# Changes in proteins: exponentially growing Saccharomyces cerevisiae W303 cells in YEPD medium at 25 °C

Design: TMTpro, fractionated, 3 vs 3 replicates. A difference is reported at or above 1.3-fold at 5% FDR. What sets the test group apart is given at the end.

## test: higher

| symbol | fold change | consistent replicates |
| --- | --- | --- |
| CHA1 | 3.3x | 3/3 |
| REP2 | 2.5x | 3/3 |
| MLS1 | 2.4x | 3/3 |
| ICL1 | 2.3x | 3/3 |
| TY1A-LR1 | 2.1x | 3/3 |
| TY1B-OL | 2x | 3/3 |
| TY1A-NL1 | 1.9x | 3/3 |
| TY1B-MR1 | 1.9x | 3/3 |
| TY1B-H | 1.8x | 3/3 |
| TY1B-LR3 | 1.8x | 3/3 |
| RAF1 | 1.8x | 3/3 |
| GCV1 | 1.8x | 3/3 |
| BNA2 | 1.8x | 3/3 |
| YPL068C | 1.7x | 3/3 |
| HSP82 | 1.7x | 3/3 |
| SNZ3 | 1.7x | 3/3 |
| CRG1 | 1.7x | 3/3 |
| PCK1 | 1.7x | 3/3 |
| ALK1 | 1.7x | 3/3 |
| TPO2 | 1.7x | 3/3 |
| TY2A-OR1 | 1.7x | 3/3 |
| YRO2 | 1.7x | 3/3 |
| TY1A-DR2 | 1.6x | 3/3 |
| GCV2 | 1.6x | 3/3 |
| HMX1 | 1.6x | 3/3 |
| GDH2 | 1.6x | 3/3 |
| PRM5 | 1.6x | 3/3 |
| REP1 | 1.6x | 3/3 |
| MIP6 | 1.6x | 3/3 |
| ARO9 | 1.6x | 3/3 |
| FIN1 | 1.6x | 3/3 |
| ADD37 | 1.6x | 3/3 |
| CDC5 | 1.6x | 3/3 |
| KIP2 | 1.6x | 3/3 |
| ASE1 | 1.6x | 3/3 |
| EDC1 | 1.6x | 3/3 |
| YGP1 | 1.6x | 3/3 |
| YLR419W | 1.5x | 3/3 |
| ECM16 | 1.5x | 3/3 |
| MYO3 | 1.5x | 3/3 |
| NCE103 | 1.5x | 3/3 |
| SLX5 | 1.5x | 3/3 |
| TY1B-NL2 | 1.5x | 3/3 |
| SHM2 | 1.5x | 3/3 |
| GCV3 | 1.5x | 3/3 |
| LYS20 | 1.5x | 3/3 |
| ADR1 | 1.5x | 3/3 |
| CAT2 | 1.5x | 3/3 |
| BNA5 | 1.4x | 3/3 |
| AIM3 | 1.4x | 3/3 |
| CSE4 | 1.4x | 3/3 |
| CIT1 | 1.4x | 3/3 |
| ARG3 | 1.4x | 3/3 |
| IMA3 | 1.4x | 3/3 |
| AGX1 | 1.4x | 3/3 |
| HEM25 | 1.4x | 3/3 |
| DIC1 | 1.4x | 3/3 |
| SRO7 | 1.4x | 3/3 |
| PDH1 | 1.4x | 3/3 |
| GSC2 | 1.4x | 3/3 |
| GYP7 | 1.4x | 3/3 |
| YSW1 | 1.4x | 3/3 |
| STF1 | 1.4x | 3/3 |
| AST2 | 1.4x | 3/3 |
| AAR2 | 1.4x | 3/3 |
| FDH1 | 1.4x | 3/3 |
| SIT1 | 1.4x | 3/3 |
| HSP42 | 1.4x | 3/3 |
| CPA2 | 1.4x | 3/3 |
| INM2 | 1.4x | 3/3 |
| ALD2 | 1.4x | 3/3 |
| CHS2 | 1.4x | 3/3 |
| GDE1 | 1.4x | 3/3 |
| ROD1 | 1.4x | 3/3 |
| YIR035C | 1.4x | 3/3 |
| FRE7 | 1.4x | 3/3 |
| THI20 | 1.4x | 3/3 |
| RRD2 | 1.4x | 3/3 |
| MCR1 | 1.4x | 3/3 |
| ORM2 | 1.3x | 3/3 |
| TPS3 | 1.3x | 3/3 |
| OXP1 | 1.3x | 3/3 |
| AMS1 | 1.3x | 3/3 |
| HSL1 | 1.3x | 3/3 |
| YDR381C-A | 1.3x | 3/3 |
| LYS9 | 1.3x | 3/3 |
| DAK1 | 1.3x | 3/3 |
| TMA108 | 1.3x | 3/3 |
| ACH1 | 1.3x | 3/3 |
| PTP1 | 1.3x | 3/3 |
| TWF1 | 1.3x | 3/3 |
| RCN2 | 1.3x | 3/3 |
| DCS1 | 1.3x | 3/3 |
| HER2 | 1.3x | 3/3 |
| BBC1 | 1.3x | 3/3 |
| UIP3 | 1.3x | 3/3 |
| GIN4 | 1.3x | 3/3 |
| NTH1 | 1.3x | 3/3 |
| MDN1 | 1.3x | 3/3 |
| TDA7 | 1.3x | 3/3 |
| SSA1 | 1.3x | 3/3 |
| LYS1 | 1.3x | 3/3 |
| YKR078W | 1.3x | 3/3 |
| ARO10 | 1.3x | 3/3 |
| YBR056W | 1.3x | 3/3 |
| YKL023W | 1.3x | 3/3 |
| HSU1 | 1.3x | 3/3 |
| YLR225C | 1.3x | 3/3 |
| IGO1 | 1.3x | 3/3 |
| YNL058C | 1.3x | 3/3 |
| PPM2 | 1.3x | 3/3 |
| PRM15 | 1.3x | 3/3 |
| HEM15 | 1.3x | 3/3 |

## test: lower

| gene name | fold change | consistent replicates |
| --- | --- | --- |
| UBC4 | 5.1x | 3/3 |
| GAP1 | 4.8x | 3/3 |
| PHO5 | 3.5x | 3/3 |
| MEP2 | 3x | 3/3 |
| PHO12 | 3x | 3/3 |
| NIP100 | 2.8x | 3/3 |
| GIT1 | 2.5x | 3/3 |
| SPE1 | 2.4x | 3/3 |
| SER3 | 2.4x | 3/3 |
| SPL2 | 2.2x | 3/3 |
| MSD1 | 2x | 3/3 |
| VTC3 | 1.9x | 3/3 |
| PHO89 | 1.9x | 3/3 |
| COX26 | 1.8x | 3/3 |
| IMD2 | 1.7x | 3/3 |
| HO | 1.7x | 3/3 |
| CYB5 | 1.7x | 3/3 |
| PHO84 | 1.7x | 3/3 |
| DUR1,2 | 1.6x | 3/3 |
| HXT7 | 1.6x | 3/3 |
| AGP1 | 1.6x | 3/3 |
| IMD4 | 1.6x | 3/3 |
| VTC1 | 1.6x | 3/3 |
| RIB4 | 1.6x | 3/3 |
| PDC5 | 1.5x | 3/3 |
| KIP1 | 1.5x | 3/3 |
| CPR2 | 1.5x | 3/3 |
| ATO3 | 1.5x | 3/3 |
| CTT1 | 1.5x | 3/3 |
| ZEO1 | 1.5x | 3/3 |
| URA1 | 1.5x | 3/3 |
| YPR022C | 1.4x | 3/3 |
| GLT1 | 1.4x | 3/3 |
| MNE1 | 1.4x | 3/3 |
| MET14 | 1.4x | 3/3 |
| ERG1 | 1.4x | 3/3 |
| NTF2 | 1.4x | 3/3 |
| HXT2 | 1.4x | 3/3 |
| UTR2 | 1.4x | 3/3 |
| GDS1 | 1.4x | 3/3 |
| IMD3 | 1.4x | 3/3 |
| REI1 | 1.4x | 3/3 |
| CIR2 | 1.4x | 3/3 |
| SCM4 | 1.4x | 3/3 |
| MET3 | 1.4x | 3/3 |
| BIO2 | 1.4x | 3/3 |
| ATF1 | 1.4x | 3/3 |
| CAR1 | 1.4x | 3/3 |
| CAR2 | 1.4x | 3/3 |
| CYC1 | 1.4x | 3/3 |
| TRX1 | 1.4x | 3/3 |
| MET2 | 1.4x | 3/3 |
| RTT109 | 1.4x | 3/3 |
| CNN1 | 1.4x | 3/3 |
| LSM5 | 1.4x | 3/3 |
| URA3 | 1.4x | 3/3 |
| ICT1 | 1.4x | 3/3 |
| THI7 | 1.4x | 3/3 |
| PUT1 | 1.3x | 3/3 |
| PGA3 | 1.3x | 3/3 |
| MAF1 | 1.3x | 3/3 |
| PEX9 | 1.3x | 3/3 |
| DLD1 | 1.3x | 3/3 |
| VTC4 | 1.3x | 3/3 |
| SHR3 | 1.3x | 3/3 |
| NQM1 | 1.3x | 3/3 |
| EGD1 | 1.3x | 3/3 |
| SBH2 | 1.3x | 3/3 |
| PUF4 | 1.3x | 3/3 |
| GAS3 | 1.3x | 3/3 |
| VTC2 | 1.3x | 3/3 |
| RPL31A | 1.3x | 3/3 |
| MET10 | 1.3x | 3/3 |
| RFA3 | 1.3x | 3/3 |

What differed: ubc4 deletion vs wild type. A W303 yeast strain with UBC4 deleted was compared with its wild-type parent, both grown in YEPD at 25 °C to mid-exponential phase. Ubc4 is the dominant member of a pair of nearly identical E2 ubiquitin-conjugating enzymes that work with several E3 ligases to mark proteins for proteasomal degradation. Cells lacking it grow more slowly, so the mutant cultures were started at a slightly higher density to reach mid-exponential phase together.

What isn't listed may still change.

Ty1 retrotransposon Gag and Gag-Pol proteins rise together, along with the chaperones HSP82 and HSP42 and the 2-micron plasmid proteins REP1 and REP2. On the other side, the phosphate regulon (PHO5, PHO12, PHO84, PHO89, VTC1, VTC3) and the nitrogen-regulated permeases GAP1, MEP2 and AGP1 fall, so nutrient signalling appears altered. Only one deletion strain was compared with its parent, so some changes could reflect the slower growth or that particular isolate rather than the loss of Ubc4 itself.